== atg3, Autophagy-related protein 3, Schizosaccharomyces pombe ==

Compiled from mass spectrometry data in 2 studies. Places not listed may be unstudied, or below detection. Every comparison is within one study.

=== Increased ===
* phosphate-free medium for 4 h vs before starvation — Schizosaccharomyces pombe whole-cell lysates — 1.5x
* phosphate-free medium for 8 h vs before starvation — Schizosaccharomyces pombe whole-cell lysates — 2.5x
* phosphate-free medium for 12 h vs before starvation — Schizosaccharomyces pombe whole-cell lysates — 3.1x
* phosphate-free medium for 24 h vs before starvation — Schizosaccharomyces pombe whole-cell lysates — 3.9x
* phosphate starvation for 12 h vs phosphate-replete medium — culture medium of Schizosaccharomyces pombe cells grown in defined synthetic medium for 12 h — 2.2x (n=3)